Os06g0528600 (Aminopropyl transferase), Oryza sativa

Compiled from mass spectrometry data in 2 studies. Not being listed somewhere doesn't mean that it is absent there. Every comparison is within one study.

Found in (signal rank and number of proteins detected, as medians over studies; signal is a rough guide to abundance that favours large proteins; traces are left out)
• leaf — rank 3600 of 7700 (2 studies, 3300 to 3900)
• seed — rank 4000 of 6000 (1 study)

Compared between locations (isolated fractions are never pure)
• Oryza sativa; seed vs leaf: 1.7-fold lower (n=3)